## KNG1 – Kininogen-1, Bos taurus

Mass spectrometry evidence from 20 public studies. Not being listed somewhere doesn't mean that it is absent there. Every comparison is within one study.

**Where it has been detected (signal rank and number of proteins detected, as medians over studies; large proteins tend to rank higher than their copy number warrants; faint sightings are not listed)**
- blood serum [#27 of 400 (1 study)]
- milk (Bos mutus with Bos taurus) [#39 of 410 (1 study)]
- blood plasma [#32 of 220 (2 studies, 30 to 35)]
- testis [#160 of 4400 (1 study)]
- milk [#77 of 410 (2 studies, 49 to 100)]
- corpus luteum [#160 of 1700 (1 study)]
- foodcrust [#93 of 230 (1 study)]
- vitreous humor [#220 of 1200 (1 study)]
- anterior pituitary [#450 of 3800 (1 study)]
- kidney [#600 of 5200 (1 study)]
- yogurt (microbial community with Bos taurus) [#210 of 580 (1 study)]
- cottage cheese (microbial community with Bos taurus) [#250 of 700 (1 study)]
- arcuate nucleus [#710 of 4300 (1 study)]
- kefir (microbial community with Bos taurus) [#220 of 390 (1 study)]
- sour cream (microbial community with Bos taurus) [#230 of 400 (1 study)]
- rumen epithelium [#720 of 3000 (1 study)]
- skeletal muscle [#430 of 940 (1 study)]
- Brie cheese (microbial community with Bos taurus) [#760 of 1400 (1 study)]
- submandibular gland [#2100 of 3100 (1 study)]

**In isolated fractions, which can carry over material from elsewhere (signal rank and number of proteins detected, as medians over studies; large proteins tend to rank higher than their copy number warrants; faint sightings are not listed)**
- blood serum, filter-retained particles [#21 of 1100 (1 study)]
- uterine fluid, extracellular vesicles [#82 of 2100 (1 study)]
- milk, extracellular vesicles [#54 of 490 (1 study)]
- fetal bovine serum, small extracellular vesicles [#74 of 800 (1 study)]
- vitreous humor, extracellular vesicles [#110 of 970 (1 study)]
- ovarian medulla, decellularized extracellular matrix [#200 of 2200 (1 study)]
- endometrium, decellularized extracellular matrix [#210 of 1900 (1 study)]
- ovarian cortex, decellularized extracellular matrix [#290 of 1900 (1 study)]
- oviduct, decellularized extracellular matrix [#420 of 2500 (1 study)]

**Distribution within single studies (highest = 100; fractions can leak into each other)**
- ovarian medulla decellularized extracellular matrix 100, endometrium decellularized extracellular matrix 75, ovarian cortex decellularized extracellular matrix 56, oviduct decellularized extracellular matrix 35

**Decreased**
- small extracellular vesicles isolated by ultracentrifugation from foetal bovine serum | heat inactivation after EV depletion vs no heat inactivation | 2.7x (n=3)
- small extracellular vesicles isolated by ultracentrifugation from foetal bovine serum | heat inactivation after EV depletion vs heat inactivation before EV depletion | 4.2x (n=3)

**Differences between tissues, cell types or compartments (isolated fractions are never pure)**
- Bos taurus decellularized extracellular matrix | endometrium vs oviduct | 2x higher (n=10)
- Bos taurus decellularized extracellular matrix | ovarian cortex vs ovarian medulla | 1.7x lower (n=10)